# CD58, Lymphocyte function-associated antigen 3 in Homo sapiens [P19256] (entries 1 to 170 of 341)

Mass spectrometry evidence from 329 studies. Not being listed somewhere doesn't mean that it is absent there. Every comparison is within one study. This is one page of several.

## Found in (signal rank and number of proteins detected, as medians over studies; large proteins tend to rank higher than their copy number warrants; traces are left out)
- infected red blood cells (Plasmodium falciparum with Homo sapiens) — #230 of 1900 (1 study)
- blood — #390 of 3400 (1 study)
- temporal artery — #590 of 4200 (1 study)
- urine — #410 of 1300 (8 studies, middle half 350 to 510)
- occipital artery — #780 of 4200 (1 study)
- interventricular septum — #970 of 5400 (1 study)
- red blood cells — #360 of 690 (2 studies, 220 to 510)
- colon organoids — #1200 of 6800 (1 study)
- mature monocyte-derived dendritic cells (Homo sapiens with human herpesvirus 1) — #1200 of 3800 (1 study)
- mature monocyte-derived dendritic cells — #1200 of 3800 (1 study)
- reticulocytes — #660 of 1200 (1 study)
- monocyte-derived mature dendritic cells (Homo sapiens with Human alphaherpesvirus 1) — #1300 of 3900 (1 study)
- monocyte-derived mature dendritic cells — #1300 of 3900 (1 study)
- SD-1 cells — #1700 of 5700 (1 study)
- aortic valve — #1400 of 3800 (1 study)
- monocyte-derived macrophages — #1700 of 5700 (6 studies, 1400 to 2800)
- thoracic aorta — #1900 of 6800 (1 study)
- monocyte-derived mature dendritic cells (Homo sapiens with Human alphaherpesvirus 2) — #1500 of 3900 (1 study)
- bone marrow reticulocytes — #980 of 1700 (1 study)
- T cells — #1700 of 5300 (2 studies, 1100 to 2300)
- mitral valve — #1400 of 3000 (1 study)
- PSN1 cells — #2500 of 8900 (1 study)
- mature monocyte-derived dendritic cells (Homo sapiens with human herpesvirus 2) — #1700 of 3800 (1 study)
- neutrophils — #1500 of 3000 (4 studies, 720 to 1700)
- NB1 cells — #2500 of 8300 (2 studies, 980 to 3900)
- aortic smooth muscle cells — #2000 of 5300 (1 study)
- AMO-1 cells — #2000 of 5300 (1 study)
- HMy2.C1R cells — #2400 of 7700 (1 study)
- skin-derived mast cells — #1800 of 4100 (1 study)
- SeAx cells — #1700 of 3500 (1 study)
- CD8+ CAR-T cells — #2300 of 6400 (1 study)
- myocardium — #2300 of 6000 (1 study)
- HGEK-16 gingival keratinocytes (Homo sapiens with Aggregatibacter aphrophilus) — #1700 of 3300 (1 study)
- jejunal enterocytes — #2400 of 6200 (1 study)
- LS1034 cells — #2700 of 7900 (1 study)
- astrocytes — #2100 of 4800 (2 studies, 1100 to 3100)
- DAOY cells — #2600 of 7000 (1 study)
- synovial fibroblasts — #1400 of 2200 (1 study)
- THP-1 macrophages — #2300 of 5500 (3 studies, 1300 to 2400)
- HT-1080 cells — #2900 of 8900 (1 study)
- jejunal mucosa — #2500 of 6400 (1 study)
- granulosa cells — #2200 of 4600 (2 studies, 1900 to 2400)
- A375 cells — #2400 of 5800 (5 studies, 1200 to 3400)
- blood neutrophils — #2000 of 3900 (8 studies, middle half 1000 to 2300)
- MM.1S cells — #2700 of 6800 (5 studies, 1800 to 4600)
- cervical squamous cell carcinoma cells — #2600 of 6300 (1 study)
- A375R cells — #2400 of 5600 (1 study)
- HGEK-16 gingival keratinocytes (Homo sapiens with Aggregatibacter actinomycetemcomitans) — #1900 of 3300 (1 study)
- fibroblasts — #2800 of 7300 (3 studies, 1700 to 4800)
- PC-3 cells — #2800 of 7600 (3 studies, 2000 to 4800)
- WM239A cells — #2800 of 7200 (1 study)
- HEL cells — #2500 of 5500 (1 study)
- HGEK-16 gingival keratinocytes (Homo sapiens with Aggregatibacter aphrophilus with Aggregatibacter actinomycetemcomitans) — #1900 of 3300 (1 study)
- HMEC-1 cells — #2000 of 3300 (1 study)
- SK-MEL-2 cells — #2800 of 6600 (1 study)
- CD4+ CAR-T cells — #2400 of 5100 (1 study)
- HGEK-16 gingival keratinocytes — #1900 of 3100 (1 study)
- OMM2.3 cells — #2000 of 3300 (1 study)
- HCT116 cells — #3000 of 7200 (7 studies, 2300 to 7100)
- NCI-H838 cells — #2000 of 3100 (1 study)
- transplanted colon organoids — #2900 of 6700 (1 study)
- colon cancer cells — #2800 of 6100 (1 study)
- craniopharyngioma — #2600 of 5300 (1 study)
- EBC-1 cells — #2600 of 5000 (2 studies, 1800 to 3300)
- BT-20 cells — #3300 of 8100 (1 study)
- peripheral blood mononuclear cells — #2900 of 6500 (2 studies, 2100 to 3800)
- MDA-MB-231 cells — #2600 of 5000 (14 studies, middle half 1900 to 3300)
- NCI-H1975 cells — #3400 of 7900 (1 study)
- 22Rv1 cells — #2800 of 5400 (2 studies, 1900 to 3800)
- A431 cells — #3400 of 8000 (2 studies, 3000 to 3800)
- LPS141 cells — #3100 of 6600 (1 study)
- KM12SM cells — #3100 of 6700 (1 study)
- OVCAR-3 cells — #3600 of 8700 (2 studies, 2600 to 4500)
- ARPE-19 cells — #3100 of 6600 (2 studies, 1600 to 4700)
- A549 cells (Homo sapiens with Influenza A virus) — #3700 of 8800 (2 studies, 2500 to 4800)
- SW620 cells — #3300 of 7300 (2 studies, 2800 to 3900)
- KM12C cells — #3200 of 6800 (1 study)
- low-density neutrophils — #2200 of 3200 (1 study)
- U251 cells — #2900 of 5400 (3 studies, 1700 to 5100)
- pericytes (Homo sapiens with Severe acute respiratory syndrome coronavirus 2) — #3200 of 6500 (1 study)
- high-grade glioma — #2700 of 4600 (1 study)
- left ventricle — #3200 of 6700 (2 studies, 2700 to 3800)
- BLM cells — #3500 of 7700 (1 study)
- DLD-1 cells — #3800 of 9300 (2 studies, 3000 to 4600)
- SW480 cells — #3400 of 7400 (6 studies, 1600 to 5400)
- microglia — #3400 of 7200 (1 study)
- coronary artery smooth muscle cells — #2500 of 3800 (1 study)
- lung tumor — #3300 of 6800 (2 studies, 2700 to 3900)
- LX-2 cells — #3400 of 7300 (2 studies, 3200 to 3600)
- THP-1 cells — #3200 of 6200 (3 studies, 2900 to 3700)
- AC16 cells — #3200 of 6500 (2 studies, 2900 to 3500)
- iPSC-derived microglia — #3300 of 6700 (2 studies, 3000 to 3700)
- HT-29 cells — #4000 of 9400 (2 studies, 3600 to 4300)
- induced neurons — #3600 of 7600 (1 study)
- liver metastasis — #3500 of 7000 (1 study)
- colorectal tumor — #4100 of 10000 (1 study)
- pericytes (Homo sapiens with Human immunodeficiency virus 1 with Severe acute respiratory syndrome coronavirus 2) — #3400 of 6500 (1 study)
- intestinal organoid monolayers (Homo sapiens with microbial community) — #3300 of 6300 (1 study)
- heart left ventricle — #3500 of 6800 (2 studies, 3100 to 3800)
- iPSC-derived macrophages — #3600 of 7200 (2 studies)
- H460 cells — #3400 of 6500 (1 study)
- skin — #3000 of 5000 (2 studies, 2600 to 3400)
- KG-1a cells — #3300 of 6000 (1 study)
- keratinocytes — #2800 of 4300 (1 study)
- Calu-3 cells — #3800 of 7400 (2 studies, 3200 to 4300)
- jejunal enteroids — #3600 of 6700 (1 study)
- K562 cells — #3700 of 7100 (9 studies, middle half 3200 to 3800)
- Hs 578T cells — #3300 of 5800 (1 study)
- astrocytes (Homo sapiens with Severe acute respiratory syndrome coronavirus 2) — #3300 of 5600 (1 study)
- MCF7 cells — #4000 of 8000 (7 studies, 3300 to 5800)
- SH-SY5Y cells — #4100 of 8400 (3 studies, 3800 to 5600)
- astrocytes (Homo sapiens with Human immunodeficiency virus 1 with Severe acute respiratory syndrome coronavirus 2) — #3400 of 5600 (1 study)
- SUM159PT cells — #3300 of 5500 (1 study)
- HepG2 cells — #3800 of 7200 (3 studies, 2700 to 5600)
- Huh7 cells — #3900 of 7400 (5 studies, 2600 to 7500)
- Calu-3 cells (Homo sapiens with Severe acute respiratory syndrome coronavirus 2) — #3900 of 7500 (2 studies, 3500 to 4400)
- Kasumi-1 cells — #3000 of 4500 (1 study)
- SK-MEL-147 cells — #4100 of 8000 (1 study)
- proximal tubular epithelial cells — #3700 of 6400 (1 study)
- low-grade serous ovarian carcinoma cell lines — #3400 of 5500 (1 study)
- HUVEC — #4300 of 8900 (2 studies, 3100 to 5600)
- skin fibroblasts — #3800 of 6700 (2 studies, 1900 to 5600)
- MDA-MB-468 cells — #4800 of 11000 (1 study)
- RPE-1 cells — #3100 of 4600 (1 study)
- prostate cancer cells — #4300 of 8400 (2 studies, 2400 to 6200)
- A549 cells — #4100 of 7500 (9 studies, middle half 3400 to 4500)
- GAMG cells — #4000 of 7000 (2 studies, 3200 to 4700)
- T2 cells — #3300 of 4700 (1 study)
- pericytes — #3900 of 6500 (1 study)
- iPSC-derived astrocytes (Homo sapiens with JC polyomavirus) — #4200 of 7600 (1 study)
- peripheral blood AML blasts — #3600 of 5500 (1 study)
- ovarian tumor — #4600 of 8900 (1 study)
- cholangiocytes — #4200 of 7500 (1 study)
- CD4+CCR6+ T cells — #3500 of 5000 (1 study)
- head and neck squamous cell carcinoma tumor — #4700 of 9200 (1 study)
- A549 cells (Homo sapiens with Human adenovirus C serotype 5) — #3700 of 5600 (1 study)
- HEK293 cells — #4500 of 8400 (6 studies, 2300 to 6700)
- peripheral blood leukemia cells — #3700 of 5500 (1 study)
- HFFF-TERT fibroblasts — #4200 of 7000 (1 study)
- Caco-2 cells (Homo sapiens with Severe acute respiratory syndrome coronavirus 2) — #4300 of 7400 (1 study)
- endothelial colony forming cells — #4600 of 8300 (1 study)
- leukemic stem/progenitor cells — #4500 of 7800 (1 study)
- PANC-1 cells — #4400 of 7500 (2 studies, 3000 to 5800)
- Caco-2 cells — #4400 of 7400 (1 study)
- foreskin fibroblasts — #4300 of 7200 (1 study)
- bone marrow mesenchymal stromal cells — #3900 of 5800 (1 study)
- NCI-H2030 cells — #4600 of 7900 (1 study)
- LM2 cells — #4400 of 7100 (1 study)
- HEK293T cells — #4600 of 8000 (6 studies, 3800 to 6200)
- MCF10A cells — #4400 of 7200 (3 studies, 3300 to 4500)
- HFFF-TERT fibroblasts (Homo sapiens with Vaccinia virus) — #4400 of 7200 (1 study)
- N/TERT-1 keratinocytes — #4300 of 6900 (1 study)
- patient-derived tumoroids — #4300 of 6600 (1 study)
- EA.hy926 cells — #4600 of 7900 (2 studies, 3600 to 5700)
- MEG-01 cells — #4500 of 7300 (2 studies, 4300 to 4700)
- induced pluripotent stem cells — #4600 of 7800 (2 studies, 4300 to 5000)
- lung — #4100 of 5800 (3 studies, 1600 to 5900)
- MCF7 and T47D cells — #4600 of 7400 (1 study)
- aortic endothelial cells — #5000 of 8600 (1 study)
- 1321N1 cells — #5600 of 11000 (1 study)
- Jurkat cells — #4900 of 8400 (3 studies, 4300 to 5300)
- cardiac organoids — #4400 of 6600 (1 study)
- mobilized peripheral blood CD34+ cells — #4900 of 8300 (1 study)
- gastric cancer cell lines — #4700 of 7500 (1 study)
- AsPC-1 cells — #4500 of 6700 (1 study)
- PEO1 cells — #4300 of 6300 (1 study)
- Ewing sarcoma cells — #4700 of 7300 (1 study)
- SW1463 cells — #5100 of 8600 (1 study)
- hepatic stellate cells — #4400 of 6400 (1 study)
- renal proximal tubular epithelial cells — #4800 of 7500 (1 study)